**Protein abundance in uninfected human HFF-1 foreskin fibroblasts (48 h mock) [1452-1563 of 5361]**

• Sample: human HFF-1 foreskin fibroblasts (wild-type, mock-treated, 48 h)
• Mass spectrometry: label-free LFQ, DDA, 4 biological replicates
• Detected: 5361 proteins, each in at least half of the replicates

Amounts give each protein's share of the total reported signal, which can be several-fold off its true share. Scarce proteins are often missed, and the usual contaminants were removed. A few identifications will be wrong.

Rank	Gene name	Description	Abundance (ppm)
1452	PPA2	Inorganic pyrophosphatase 2, mitochondrial	89
1453	EPS15L1	Epidermal growth factor receptor substrate 15-like 1	89
1454	LNPEP	Leucyl-cystinyl aminopeptidase	89
1455	FBLIM1	Filamin-binding LIM protein 1	89
1456	RCC1	Regulator of chromosome condensation	89
1457	TCERG1	Transcription elongation regulator 1	89
1458	NAA10	N-alpha-acetyltransferase 10	89
1459	YKT6	Synaptobrevin homolog YKT6	89
1460	UFM1	Ubiquitin-fold modifier 1	89
1461	TRIP12	E3 ubiquitin-protein ligase TRIP12	88
1462	GNB1	Guanine nucleotide-binding protein G(I)/G(S)/G(T) subunit beta-1	88
1463	MTPN	Myotrophin	88
1464	PTPA	Serine/threonine-protein phosphatase 2A activator	88
1465	PDAP1	28 kDa heat- and acid-stable phosphoprotein	88
1466	SEC61G	Protein transport protein Sec61 subunit gamma	88
1467	DLAT	Dihydrolipoyllysine-residue acetyltransferase component of pyruvate dehydrogenase complex, mitochondrial	88
1468	PPP2CB	Serine/threonine-protein phosphatase 2A catalytic subunit beta isoform	88
1469	POGLUT3	Protein O-glucosyltransferase 3	88
1470	ECI2	Enoyl-CoA delta isomerase 2	88
1471	BZW2	eIF5-mimic protein 1	88
1472	IGF2BP1	Insulin-like growth factor 2 mRNA-binding protein 1	88
1473	DUT	Deoxyuridine 5'-triphosphate nucleotidohydrolase, mitochondrial	87
1474	KRAS	GTPase KRas	87
1475	SFN	14-3-3 protein sigma	87
1476	DDX50	ATP-dependent RNA helicase DDX50	87
1477	PITPNB	Phosphatidylinositol transfer protein beta isoform	86
1478	CUL2	Cullin-2	86
1479	RANBP3	Ran-binding protein 3	86
1480	CDK5RAP3	CDK5 regulatory subunit-associated protein 3	86
1481	IPO4	Importin-4	86
1482	IDE	Insulin-degrading enzyme	86
1483	CDC42BPB	Serine/threonine-protein kinase MRCK beta	86
1484	GYG1	Glycogenin-1	86
1485	UROD	Uroporphyrinogen decarboxylase	85
1486	CDH13	Cadherin-13	85
1487	SUMO2	Small ubiquitin-related modifier 2	85
1488	CAP2	Adenylyl cyclase-associated protein 2	85
1489	NENF	Neudesin	85
1490	PPP2R2A	Serine/threonine-protein phosphatase 2A 55 kDa regulatory subunit B alpha isoform	85
1491	MAGOHB	Protein mago nashi homolog 2	85
1492	SAMHD1	Deoxynucleoside triphosphate triphosphohydrolase SAMHD1	85
1493	ABI1	Abl interactor 1	84
1494	GMPPA	Mannose-1-phosphate guanylyltransferase regulatory subunit alpha	84
1495	RBM4	RNA-binding protein 4	84
1496	SLC12A4	Solute carrier family 12 member 4	83
1497	GSS	Glutathione synthetase	83
1498	PDXDC1	Pyridoxal-dependent decarboxylase domain-containing protein 1	83
1499	GTPBP4	GTP-binding protein 4	83
1500	RDH11	Retinol dehydrogenase 11	83
1501	STK24	Serine/threonine-protein kinase 24	83
1502	SPARC	SPARC	83
1503	PAFAH1B3	Platelet-activating factor acetylhydrolase IB subunit alpha1	83
1504	SCYL1	N-terminal kinase-like protein	83
1505	CHORDC1	Cysteine and histidine-rich domain-containing protein 1	83
1506	GNG12	Guanine nucleotide-binding protein G(I)/G(S)/G(O) subunit gamma-12	83
1507	GEMIN5	Gem-associated protein 5	82
1508	PC	Pyruvate carboxylase, mitochondrial	82
1509	YTHDF3	YTH domain-containing family protein 3	82
1510	ECI1	Enoyl-CoA delta isomerase 1, mitochondrial	82
1511	EPS8	Epidermal growth factor receptor kinase substrate 8	82
1512	GOLGA2	Golgin subfamily A member 2	82
1513	NAA50	N-alpha-acetyltransferase 50	82
1514	MYO18A	Unconventional myosin-XVIIIa	82
1515	QKI	KH domain-containing RNA-binding protein QKI	81
1516	FKBP8	Peptidyl-prolyl cis-trans isomerase FKBP8	81
1517	FRYL	Protein furry homolog-like	81
1518	SAMM50	Sorting and assembly machinery component 50 homolog	81
1519	COPS7A	COP9 signalosome complex subunit 7a	81
1520	CRK	Adapter molecule crk	81
1521	PNP	Purine nucleoside phosphorylase	81
1522	HLA-B	HLA class I histocompatibility antigen, B alpha chain	81
1523	KPNA3	Importin subunit alpha-4	81
1524	FYCO1	FYVE and coiled-coil domain-containing protein 1	81
1525	PMPCB	Mitochondrial-processing peptidase subunit beta	81
1526	TICAM2/TMED7	TIR domain-containing adapter molecule 2	81
1527	TM9SF2	Transmembrane 9 superfamily member 2	81
1528	DIAPH1	Protein diaphanous homolog 1	81
1529	FIS1	Mitochondrial fission 1 protein	81
1530	TMEM165	Putative divalent cation/proton antiporter TMEM165	80
1531	PPP5C	Serine/threonine-protein phosphatase 5	80
1532	TCOF1	Treacle protein	80
1533	UNC45A	Protein unc-45 homolog A	80
1534	NCOR1	Nuclear receptor corepressor 1	80
1535	SCAMP3	Secretory carrier-associated membrane protein 3	80
1536	PPP2R5D	Serine/threonine-protein phosphatase 2A 56 kDa regulatory subunit delta isoform	80
1537	WDFY1	WD repeat and FYVE domain-containing protein 1	80
1538	NDUFA8	NADH dehydrogenase [ubiquinone] 1 alpha subcomplex subunit 8	80
1539	SRI	Sorcin	80
1540	CUL1	Cullin-1	80
1541	ERAP1	Endoplasmic reticulum aminopeptidase 1	80
1542	MSH6	DNA mismatch repair protein Msh6	80
1543	GNL3	Guanine nucleotide-binding protein-like 3	80
1544	ACTL6A	Actin-like protein 6A	80
1545	DDT/DDTL	D-dopachrome decarboxylase	79
1546	ZFR	Zinc finger RNA-binding protein	79
1547	PDCD5	Programmed cell death protein 5	79
1548	MAT2B	Methionine adenosyltransferase 2 subunit beta	79
1549	TOMM40	Mitochondrial import receptor subunit TOM40 homolog	79
1550	GRSF1	G-rich sequence factor 1	79
1551	EXOC4	Exocyst complex component 4	79
1552	POLR2A	DNA-directed RNA polymerase II subunit RPB1	79
1553	PPP1R18	Phostensin	79
1554	LSM2	U6 snRNA-associated Sm-like protein LSm2	79
1555	TMEM109	Voltage-gated monoatomic cation channel TMEM109	79
1556	DAP3	Small ribosomal subunit protein mS29	79
1557	PNPLA6	Patatin-like phospholipase domain-containing protein 6	78
1558	RAB1A	Ras-related protein Rab-1A	78
1559	DRG1	Developmentally-regulated GTP-binding protein 1	78
1560	NDUFA13	NADH dehydrogenase [ubiquinone] 1 alpha subcomplex subunit 13	78
1561	EPHA2	Ephrin type-A receptor 2	78
1562	ASAH1	Acid ceramidase	78
1563	DHX30	ATP-dependent RNA helicase DHX30	78